# JMJ30 – Lysine-specific demethylase JMJ30 in Arabidopsis thaliana [Q8RWR1]

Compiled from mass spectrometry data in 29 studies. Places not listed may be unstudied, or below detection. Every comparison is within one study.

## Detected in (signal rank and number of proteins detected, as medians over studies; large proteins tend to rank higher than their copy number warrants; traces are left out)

- rosette	rank 1300 of 3800 (3 studies, 800 to 1400)
- dry seed	rank 1500 of 2800 (1 study)
- shoot	rank 2000 of 4400 (5 studies, 1100 to 3200)
- leaf epidermis (Arabidopsis thaliana with Fusarium graminearum)	rank 1900 of 3600 (1 study)
- leaf	rank 1800 of 3100 (6 studies, 990 to 2200)
- seedling	rank 2500 of 5100 (10 studies, middle half 2200 to 2600)
- leaf epidermis	rank 2500 of 3700 (1 study)
- cultured cells	rank 3000 of 4700 (2 studies, 1900 to 4200)
- root	rank 4000 of 6600 (3 studies, 2100 to 4900)

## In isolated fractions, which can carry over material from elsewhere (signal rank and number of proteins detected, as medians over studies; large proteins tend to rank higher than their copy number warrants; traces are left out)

- seed, polysomes	rank 820 of 5300 (1 study)
- seed, monosomes	rank 1500 of 5900 (1 study)

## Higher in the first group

- lhy cca1 mutant vs wild type, both at 60 min twilight [rosettes of Arabidopsis thaliana Col-0 plants grown in 12 h light/12 h dark]: 1.9-fold (n=4)
- lhy cca1 mutant vs wild type, both at 90 min twilight [rosettes of Arabidopsis thaliana Col-0 plants grown in 12 h light/12 h dark]: 1.7-fold (n=4)
- 72 h white light vs 0 h (etiolated) [whole seedlings of Arabidopsis thaliana Col-0 grown 3 days in the dark]: 1.5-fold (n=3)

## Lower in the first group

- rve4/6/8 mutant vs wild type, both at ZT0 [rosettes of Arabidopsis thaliana plants]: 2.3-fold (n=3)
- rve4/6/8 mutant vs wild type, both at ZT12 [rosettes of Arabidopsis thaliana plants]: 2.3-fold (n=4)
- imbibed (48 h) vs after-ripened seeds, monosomal fraction [seeds of Arabidopsis thaliana accession Cvi-0]: 1.8-fold (n=3)
- 150 mM NaCl for 2 days vs untreated, in Col-0 [seedlings of Arabidopsis thaliana Col-0]: 2.3-fold (n=3)
- nitrogen starvation vs control with nitrogen [Arabidopsis thaliana Col-0 plants]: 1.8-fold (n=4)
- nitrogen starvation vs control with nitrogen, in atg5 knockout [Arabidopsis thaliana plants]: 3.3-fold (n=4)
- nitrogen starvation vs control with nitrogen, in atg7 knockout [Arabidopsis thaliana plants]: 2.2-fold (n=4)